**ppiD, Peptidyl-prolyl cis-trans isomerase in Cupriavidus metallidurans**

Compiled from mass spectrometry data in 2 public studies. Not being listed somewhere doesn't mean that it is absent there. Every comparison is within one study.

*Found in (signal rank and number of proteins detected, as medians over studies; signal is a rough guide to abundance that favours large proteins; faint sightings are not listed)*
- cultured cells  rank 220 of 1900 (2 studies, 140 to 290)

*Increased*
- copper (5 days) vs untreated — Cupriavidus metallidurans CH34 cells in mineral water — 2.1× (n=3)
- copper ions (4 days) vs untreated — Cupriavidus metallidurans CH34 cells in mineral water — 2.2× (n=3)